Pyruvate dehydrogenase (Cytochrome) (poxB), Pseudomonas aeruginosa

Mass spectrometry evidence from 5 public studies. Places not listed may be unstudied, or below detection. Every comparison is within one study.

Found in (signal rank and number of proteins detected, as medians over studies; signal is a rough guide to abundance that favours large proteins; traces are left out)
- cultured cells (Pseudomonas aeruginosa with Pseudomonas phage phiKZ)  #910 of 2700 (1 study)
- cultured cells  #1800 of 3600 (4 studies, 620 to 3000)

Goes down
- transition to carbon starvation (immediately after switch) vs 48 h nitrogen starvation, in Pseudomonas aeruginosa UCBPP-PA14 cells in MOPS minimal medium: 1.8× (n=4)
- 24 h carbon starvation (after nitrogen starvation) vs 48 h nitrogen starvation, in Pseudomonas aeruginosa UCBPP-PA14 cells in MOPS minimal medium: 1.5× (n=4)